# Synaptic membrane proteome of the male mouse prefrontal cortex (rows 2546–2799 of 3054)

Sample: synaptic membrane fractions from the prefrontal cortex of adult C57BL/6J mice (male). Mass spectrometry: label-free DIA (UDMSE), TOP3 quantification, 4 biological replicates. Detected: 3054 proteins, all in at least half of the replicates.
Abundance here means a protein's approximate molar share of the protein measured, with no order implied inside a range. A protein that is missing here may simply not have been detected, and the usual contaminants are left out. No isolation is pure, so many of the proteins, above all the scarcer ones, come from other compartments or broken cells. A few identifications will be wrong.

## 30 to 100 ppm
  Abca13
  Abca7
  Abce1
  Abl2
  Actl6b
  Actn3
  Adsl
  Aifm3
  Akap10
  Akt3
  Arfgap3
  Arfgef2
  Arl1
  Arl15
  Asap2
  Ass1
  Bltp3b
  Braf
  Bri3bp
  Bub3
  C1qa
  Camk1d
  Capns1
  Card11
  Carmil2
  Cdc42bpa
  Cdc42bpg
  Cdh23
  Cdh9
  Cfap54
  Chd4
  Clcc1
  Clic1
  Cnnm1
  Cnot1
  Comt
  Copa
  Cope
  Cox15
  Cpap
  Cplx1
  Csnk2a2
  Csnk2b
  Ctbp2
  Dctn3
  Dcx
  Denr
  Diaph2
  Dmxl1
  Dnaja4
  Dnajc19
  Dner
  Dock1
  Dock7
  Dock9
  Dpm1
  Efcab6
  Ehbp1
  Eif3c
  Eif3d
  Eif4g2
  Eif5
  Eno3
  Eps8
  Evl
  Ewsr1
  Exph5
  Fam184b
  Fibcd1
  Fkbp3
  Fmnl1
  Fn3k
  Fxr1
  Galnt5
  Gapdhs
  Gars1
  Gigyf2
  Gna14
  Golga3
  Gss
  Habp4
  Hapln4
  Hbs1l
  Hecw1
  Hmcn2
  Hnrnpll
  Inf2
  Inpp1
  Ipo7
  Iqgap2
  Itgav
  Kat2b
  Kcna4
  Kcnc3
  Kcnq5
  Kcnt1
  Kif1b
  Kif3a
  Kif7
  Klc2
  Limch1
  Map2k2
  Map4k4
  Mb21d2
  Mms19
  Mrpl11
  Mvb12b
  Myh3
  Myh4
  Myh8
  Nedd4
  Neto2
  Nherf2
  Nipbl
  Nos1
  Nrp1
  Ola1
  Osbpl10
  Pacsin3
  Pag1
  Parp1
  Pde10a
  Pde1a
  Pdzrn3
  Pea15
  Pfdn5
  Pgm1
  Pgm2l1
  Pgp
  Phospho1
  Pik3c3
  Plcb2
  Plcg1
  Plch2
  Pole
  Ppp6r1
  Ppp6r2
  Prkcd
  Prpf6
  Prune2
  Psat1
  Psma2
  Psmb4
  Ptp4a1
  Ptpn1
  Rab22a
  Rab30
  Rab8a
  Rad50
  Ralgapa1
  Rasgrp1
  Rb1cc1
  Rbm3
  Reep1
  Rgs20
  Rheb
  Rhoc
  Rida
  Rims4
  Rnf17
  Rnh1
  Rps10
  Rps6ka3
  Ruvbl1
  Sae1
  Sarnp
  Sart1
  Scg3
  Sema7a
  Sf3a1
  Sf3b3
  Slc44a1
  Slc6a5
  Sms
  Snap23
  Snrpd3
  Snrpe
  Snx27
  Sybu
  Szt2
  Taldo1
  Tbc1d10a
  Tm9sf4
  Tmcc2
  Tmed4
  Tnc
  Top1
  Trim28
  Trim32
  Ttbk1
  Ttc28
  Tubb1
  Ube2l3
  Ube3c
  Ugt8
  Unc13c
  Upf1
  Usp46
  Utp20
  Vps11
  Vps28
  Wdr13
  Wdr20
  Wwc2
  Xpo1
  Zdbf2
  Zfyve26

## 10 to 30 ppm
  Adpgk
  Ankmy2
  Ankrd17
  Arap2
  Arhgef12
  Aspm
  Ca8
  Capn2
  Cops6
  Cpm
  Cryzl2
  Cse1l
  Csnk1e
  Csnk1g1
  Ddx46
  Dhx57
  Echdc1
  Egfr
  Gatad2b
  Gnl1
  H1-1
  Hdgf
  Hecw2
  Kif16b
  Map1s
  Mcts1
  Mrps2
  Myo1c
  Nop56
  Nucb2
  Nucks1
  Nup188
  Pdap1
  Ppp1r8
  Pygm
  Rars1
  Sephs1
  Shisa6
  Slc30a3
  Stab2
  Stxbp3
  Tprg1l
  Vat1l
  Ybx1
  Yes1
  Zmym2
  Znf638